Title: Plasmodium falciparum PF3D7_1234800, Splicing factor 3B subunit 3, putative

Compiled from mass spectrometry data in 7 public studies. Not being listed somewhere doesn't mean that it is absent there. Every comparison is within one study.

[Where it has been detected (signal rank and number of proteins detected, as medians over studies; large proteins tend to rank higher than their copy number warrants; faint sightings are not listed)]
  gametocytes  #540 of 4300 (1 study)
  cultured cells  #580 of 3800 (2 studies, 540 to 630)
  asexual blood stage (Plasmodium falciparum with Homo sapiens)  #920 of 5900 (1 study)
  cultured cells (Plasmodium falciparum with Homo sapiens)  #750 of 2500 (1 study)
  stage V gametocytes  #1500 of 2300 (1 study)

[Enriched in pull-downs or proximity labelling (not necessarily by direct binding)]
  BDP1-GFP pull-down vs control beads — GFP-trap pull-downs from nuclear extract of mixed-stage asexual Plasmodium falciparum 3D7 parasites — 5.5-fold (n=4)
  TAF1/BDP5-GFP pull-down vs control beads — GFP-trap pull-downs from nuclear extract of mixed-stage asexual Plasmodium falciparum 3D7 parasites — 6.7-fold (n=4)
  PfSAMS-GFP-BirA pull-down vs wild-type NF54 control pull-down — streptavidin pull-downs from schizont-stage Plasmodium falciparum NF54 parasites cultured in human erythrocytes — 2.2-fold (n=3)